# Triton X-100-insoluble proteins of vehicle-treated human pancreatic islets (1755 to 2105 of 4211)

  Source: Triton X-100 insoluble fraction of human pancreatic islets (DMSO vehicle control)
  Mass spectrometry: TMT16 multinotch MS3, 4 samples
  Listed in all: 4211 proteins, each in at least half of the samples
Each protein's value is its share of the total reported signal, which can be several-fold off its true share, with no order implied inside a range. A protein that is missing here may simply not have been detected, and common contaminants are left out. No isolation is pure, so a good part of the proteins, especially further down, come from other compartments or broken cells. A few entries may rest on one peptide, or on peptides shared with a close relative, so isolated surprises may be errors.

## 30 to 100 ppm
gene	annotated_in
AARS1	cytoplasm and nucleus
AATF	nucleus and nucleolus
ACO1	cytoplasm and cytosol
ACSL1	mitochondrion and peroxisome
ADAMTS2	secreted and extracellular space
ADH5	cytoplasm
AGPAT5	endoplasmic reticulum and nucleus
AHDC1	nucleus and chromosome
AIFM1	mitochondrion and cytoplasm
AK1	cytoplasm
AKR1A1	cytoplasm and cytosol
AKR1B1	cytoplasm
ALDH2	mitochondrion
AMPD2	
ANK3	cytoplasm and cytoskeleton
ANP32A	nucleus and cytoplasm
ANXA7	
AP3B1	cytoplasmic vesicle and clathrin-coated vesicle membrane
AP3D1	cytoplasm and Golgi
ARF6	cytoplasm and cytosol
ARFGAP3	cytoplasm and Golgi
ARG1	cytoplasm and cytoplasmic granule
ARHGDIA	cytoplasm
ARHGDIB	cytoplasm and cytosol
ARL3	Golgi and cytoplasm
ATAD3B	mitochondrion
ATP5MG	mitochondrion
ATP8A1	cytoplasmic vesicle and secretory vesicle
B3GAT3	Golgi
BAZ2A	nucleus and nucleolus
BSN	cytoplasm and presynaptic active zone
C4BPA	secreted
CBLL1	nucleus and nucleoplasm
CBX6	nucleus and chromosome
CBX7	nucleus
CCDC127	
CCDC9	
CDC42BPA	cytoplasm and cell projection
CDK5RAP3	endoplasmic reticulum and cytoplasm
CDKN2AIP	nucleus and nucleoplasm
CENPB	nucleus and chromosome
CEP43	cytoplasm and cytoskeleton
CHD3	nucleus and pml body
CHMP1B	cytoplasm and cytosol
CHMP2B	cytoplasm and cytosol
CISD1	mitochondrion
CLIC2	cytoplasm and membrane
CNDP2	cytoplasm
CPA1	secreted
CPB1	secreted and zymogen granule lumen
CRTAP	secreted and extracellular space
CWC22	nucleus
CYFIP1	cytoplasm and perinuclear region
DAD1	endoplasmic reticulum
DDX42	cytoplasm and nucleus
DDX52	nucleus and nucleolus
DDX54	nucleus and nucleolus
DMAP1	nucleus and cytoplasm
DPEP1	apical cell membrane and cell projection
DUOX2	apical cell membrane and cell junction
DYSF	cell membrane and sarcolemma
EGFL7	secreted and extracellular space
EIF1AX	cytoplasm
ELAPOR1	cell membrane and late endosome membrane
EPN1	cytoplasm and cell membrane
ERP29	endoplasmic reticulum and melanosome
ERP44	endoplasmic reticulum
ESF1	nucleus and nucleolus
ETF1	cytoplasm
EXD2	mitochondrion and nucleus
EXOSC1	nucleus and nucleolus
EXOSC3	cytoplasm and nucleus
FAM120C	
FAM3C	secreted and cytoplasmic vesicle
FECH	mitochondrion
FGD4	cytoplasm and cytoskeleton
FKBP2	endoplasmic reticulum
FKBP5	cytoplasm and nucleus
FOXRED1	mitochondrion
GAA	lysosome
GDAP1	mitochondrion and cytoplasm
GDI2	cytoplasm and membrane
GGH	secreted and extracellular space
GNG5B	cell membrane
GPATCH8	
GPC6	cell membrane and secreted
GRWD1	nucleus and nucleolus
GSTO1	cytoplasm and cytosol
GTF3C3	nucleus
GTPBP10	nucleus and nucleolus
HDGF	nucleus and cytoplasm
HDGFL2	nucleus and cytoplasm
HIBCH	mitochondrion
HINT2	mitochondrion
HIRA	nucleus and pml body
HLTF	cytoplasm and nucleus
HMGB3	nucleus and chromosome
HOOK2	cytoplasm and cytoskeleton
IARS2	mitochondrion
IGFBP2	secreted
IGFBP5	secreted and cytoplasm
ING5	nucleus and chromosome
INTS3	nucleus and cytoplasm
IPO7	cytoplasm and nucleus
ITGB1	cell membrane and cell projection
ITIH2	secreted
ITIH4	secreted
ITM2B	Golgi and cell membrane
IWS1	nucleus
KARS1	cytoplasm and cytosol
KMT2A	nucleus
KNOP1	nucleus and nucleolus
KPNA6	
LAMTOR1	lysosome and late endosome membrane
LPP	nucleus and cytoplasm
LSM14B	cytoplasm and cytoplasmic ribonucleoprotein granule
LUZP1	cytoplasm and cytoskeleton
LZTS2	cytoplasm and cytoskeleton
MAFB	nucleus
MAP1LC3B2	cytoplasmic vesicle and autophagosome membrane
MAP7D2	cytoplasm and cytoskeleton
MAPRE3	cytoplasm and cytoskeleton
MFAP2	secreted and extracellular space
MFGE8	membrane and secreted
MMP14	cell membrane and melanosome
MORC3	nucleus and nucleoplasm
MRPL11	mitochondrion
MTFR1L	mitochondrion
MTPAP	cytoplasm and mitochondrion
MTX3	mitochondrion
MUC1	apical cell membrane and secreted
MYCBP	cytoplasm and nucleus
MYOF	cell membrane and nucleus
NAMPT	nucleus and cytoplasm
NAPA	cell membrane
NDUFA5	mitochondrion
NDUFA9	mitochondrion
NDUFAB1	mitochondrion
NDUFB4	mitochondrion
NDUFS4	mitochondrion
NDUFV2	mitochondrion
NFIC	nucleus
NOL10	nucleus and nucleolus
NOL8	nucleus and nucleolus
NOP53	nucleus and nucleolus
NOP9	
NSD2	nucleus and chromosome
NXT1	nucleus and cytoplasm
OAT	mitochondrion
OCIAD2	endosome and mitochondrion
OPA1	mitochondrion
P3H1	endoplasmic reticulum and secreted
PAK4	cytoplasm
PALLD	cytoplasm and cytoskeleton
PALM	cell membrane and cell projection
PARD3	cytoplasm and endomembrane system
PARK7	cell membrane and cytoplasm
PDLIM4	cytoplasm and cytoskeleton
PEX11B	peroxisome
PGRMC2	membrane and nucleus
PHF10	nucleus
PHGDH	
PHLDB2	cytoplasm and cell cortex
PIK3C2A	cell membrane and cytoplasmic vesicle
PIP4K2C	endoplasmic reticulum and cytoplasm
PIP4P1	late endosome membrane and lysosome
PLEKHA7	cell junction and adherens junction
PLS1	cytoplasm and cell projection
POC5	cytoplasm and cytoskeleton
POLR1C	nucleus and nucleolus
PPA1	cytoplasm
PPFIA1	cytoplasm and cell cortex
PPIE	nucleus
PPM1L	membrane
PPP1R13L	cytoplasm and nucleus
PPP1R18	cytoplasm and cytoskeleton
PPP2R5E	cytoplasm
PPY	secreted
PRSS2	secreted and extracellular space
PRXL2A	cytoplasm and secreted
PSMA6	cytoplasm and nucleus
PTPMT1	mitochondrion
PURB	nucleus
RAB13	cell membrane and cytoplasmic vesicle membrane
RBM19	nucleus and nucleolus
RBM27	cytoplasm and nucleus
RER1	Golgi
RHOG	cell membrane
RMDN3	mitochondrion and cytoplasm
RPA2	nucleus and pml body
RRP7A	nucleus and nucleolus
RSL24D1	nucleus and nucleolus
SCAI	membrane and nucleus
SEC31A	cytoplasm and cytoplasmic vesicle
SELENOF	endoplasmic reticulum
SF1	nucleus
SH3BGRL3	cytoplasm and cytosol
SLC43A2	cell membrane and basolateral cell membrane
SMAP	
SMARCA4	nucleus
SMARCD2	nucleus
SOD1	cytoplasm and nucleus
SP3	nucleus and pml body
SRP68	cytoplasm and nucleus
SRPK2	cytoplasm and nucleus
SRSF5	nucleus
STBD1	preautophagosomal structure membrane and endoplasmic reticulum
STIP1	cytoplasm and nucleus
STOML2	cell membrane and mitochondrion
STRAP	cytoplasm and nucleus
STX1A	cytoplasmic vesicle and secretory vesicle
SYNM	cytoplasm and cytoskeleton
TALDO1	nucleus and cytoplasm
TAP2	endoplasmic reticulum
TASOR2	
TAX1BP1	cytoplasm and mitochondrion
TBP	nucleus
TCAF2	cell membrane
TCN2	secreted
TERF2	nucleus and chromosome
THBS1	secreted and cell surface
TMC1	cell membrane
TMEM97	rough endoplasmic reticulum membrane and nucleus
TPM2	cytoplasm and cytoskeleton
TPT1	cytoplasm
TRIP12	nucleus and nucleoplasm
TUBB3	cytoplasm and cytoskeleton
TWF2	cytoplasm and cytoskeleton
UCHL5	cytoplasm and nucleus
UGGT1	endoplasmic reticulum
UQCRC1	mitochondrion
UQCRH	mitochondrion
USO1	cytoplasm and cytosol
VARS1	
VKORC1	endoplasmic reticulum
VWA8	mitochondrion and peroxisome
XRCC1	nucleus and chromosome
XRN1	cytoplasm
YTHDF3	cytoplasm and cytosol
ZC3H7A	nucleus
ZNF346	nucleus and nucleolus
ZNF384	nucleus
ZNF800	nucleus

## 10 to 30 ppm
gene_name	annotated_in
ABAT	mitochondrion
ACADM	mitochondrion
ACADS	mitochondrion
ADRM1	cytoplasm and nucleus
ALDH1L2	mitochondrion
APMAP	membrane
APPL2	early endosome membrane and nucleus
ARID1B	nucleus
ASF1A	nucleus and chromosome
ATL3	endoplasmic reticulum
BMP2K	nucleus
C2orf49	nucleus
CACTIN	nucleus and cytoplasm
CAPN5	
CFAP20	nucleus and cytoplasm
CHCHD6	mitochondrion
CLASRP	nucleus
CUL4A	
DCAF7	cytoplasm and nucleus
DHRS7B	endoplasmic reticulum
DHX38	nucleus
EDC3	cytoplasm and p-body
EHD1	recycling endosome membrane and early endosome membrane
EIF5B	cytoplasm
ENPP2	secreted
ERC1	cytoplasm and cytoskeleton
EXOSC8	cytoplasm and nucleus
FAM169A	nucleus
FERMT2	cytoplasm and cell cortex
FKBP8	mitochondrion
GORASP2	Golgi and endoplasmic reticulum
GPD1	cytoplasm
GSR	mitochondrion and cytoplasm
GSTK1	peroxisome
GTF3C2	nucleus
GTPBP1	cytoplasm
H2BW1	nucleus and chromosome
HARS1	cytoplasm
HKDC1	cytoplasm and mitochondrion
HMGXB4	nucleus
HSPA2	cytoplasm and cytoskeleton
ING4	nucleus
INTS12	nucleus
INTS4	nucleus and cytoplasm
INTS6	nucleus and chromosome
IST1	cytoplasmic vesicle and cytoplasm
KIDINS220	membrane and late endosome
KLHL6	
KLKB1	secreted
LDHA	cytoplasm
LGALS8	cytoplasmic vesicle and cytoplasm
LIMS1	cell junction and focal adhesion
MAGED2	
MAIP1	mitochondrion
MAN2A1	Golgi
MAPRE2	cytoplasm and cytoskeleton
MAT2A	
MCM3AP	nucleus and nuclear pore complex
MDN1	nucleus and nucleolus
MICU1	mitochondrion
MORC2	nucleus and cytoplasm
MT2A	
NAPG	membrane and Golgi
NGDN	nucleus and nucleolus
NSMCE2	nucleus and chromosome
NSRP1	nucleus
NT5E	cell membrane
OCIAD1	endosome
ODF2	cytoplasm and cytoskeleton
OLFM2	secreted and synapse
PCID2	cytoplasm and nucleus
PFKL	cytoplasm
PLG	secreted
PNO1	nucleus and nucleolus
POLR1G	nucleus and nucleolus
POR	endoplasmic reticulum
PRKACB	cytoplasm and cell membrane
PROCR	membrane
PSMD12	
RAB5A	cell membrane and early endosome membrane
RAB5B	cell membrane and early endosome membrane
RAPGEF4	cytoplasm and membrane
RASA4B	cytoplasm and cytosol
RAVER2	nucleus and cytoplasm
RBBP6	nucleus and nucleolus
REXO4	nucleus and nucleolus
RHEB	endomembrane system and lysosome
S100A8	secreted and cytoplasm
SACM1L	endoplasmic reticulum and Golgi
SDCBP	cell junction and focal adhesion
SHROOM2	apical cell membrane and cell junction
SLC27A4	endoplasmic reticulum
SLC3A2	apical cell membrane and cell membrane
SLU7	nucleus and cytoplasm
STUB1	cytoplasm and nucleus
SUMO3	cytoplasm and nucleus
TCEAL2	nucleus
TERF2IP	nucleus and cytoplasm
TES	cytoplasm and cell junction
TFIP11	cytoplasm and nucleus
TMEM236	membrane
TOE1	nucleus and nucleolus
TSPYL5	
TUBG1	cytoplasm and cytoskeleton
UTP6	nucleus and nucleolus
ZFX	nucleus
ZNF483	nucleus
ZNF592	nucleus